Thioredoxin domain-containing protein (CHLRE_02g093750v5) in Chlamydomonas reinhardtii

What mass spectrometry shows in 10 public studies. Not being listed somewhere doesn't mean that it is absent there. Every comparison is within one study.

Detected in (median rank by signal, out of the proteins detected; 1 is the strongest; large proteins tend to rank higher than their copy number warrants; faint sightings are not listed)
• cultured cells  #1500 of 2700 (10 studies, middle half 930 to 1700)

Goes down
• phot mutant vs wild type, in Chlamydomonas reinhardtii CC-125 cells grown photoautotrophically in HSM medium under low light: quantified only in wild type (n=3)

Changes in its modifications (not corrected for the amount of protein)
• S25 phosphorylation (CHLRE_02g093750v5): PetD ΔN vs wild type, in Chlamydomonas reinhardtii cells: 1.9-fold higher (n=4)